Cavia porcellus PLCG1 1-phosphatidylinositol 4,5-bisphosphate phosphodiesterase gamma

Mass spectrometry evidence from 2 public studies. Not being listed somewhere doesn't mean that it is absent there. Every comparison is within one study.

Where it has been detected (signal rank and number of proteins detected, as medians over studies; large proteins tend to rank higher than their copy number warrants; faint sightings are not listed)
choroid — #1800 of 6700 (1 study)
sclera — #2000 of 6100 (1 study)

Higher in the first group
aortic constriction plus isoproterenol heart failure vs sham control, in left ventricle free wall of guinea pig hearts: 1.3× (n=4)